## pyrR, Bifunctional protein PyrR, Akkermansia muciniphila

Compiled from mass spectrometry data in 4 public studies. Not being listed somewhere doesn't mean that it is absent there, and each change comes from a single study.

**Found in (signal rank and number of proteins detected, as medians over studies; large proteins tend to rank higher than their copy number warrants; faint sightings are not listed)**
cultured cells	#670 of 1500 (3 studies, 240 to 980)

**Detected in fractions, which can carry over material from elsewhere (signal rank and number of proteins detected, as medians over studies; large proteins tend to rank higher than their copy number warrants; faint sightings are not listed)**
cultured cells, extracellular vesicles	#180 of 1400 (2 studies, 160 to 200)

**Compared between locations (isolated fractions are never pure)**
secreted fractions of Akkermansia muciniphila culture medium; extracellular vesicles vs EV-free supernatant: 2.9-fold higher (n=3)